Rattus norvegicus Tmem176a – Transmembrane protein 176A

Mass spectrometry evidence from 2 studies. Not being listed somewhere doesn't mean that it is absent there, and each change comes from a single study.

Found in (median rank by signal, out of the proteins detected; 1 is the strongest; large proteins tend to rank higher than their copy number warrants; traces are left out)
* muscle [rank 800 of 1400 (1 study)]
* kidney [rank 1500 of 2700 (1 study)]
* brain [rank 1900 of 2800 (1 study)]

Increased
* 24 h after oleic acid vs before treatment — lung tissue of rats — 2-fold (n=3)

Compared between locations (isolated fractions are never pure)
* skeletal muscle vs liver, both fresh frozen — Rattus norvegicus — 1.8-fold higher (n=4)
* testis vs liver, both fresh frozen — Rattus norvegicus — 2.6-fold lower (n=4)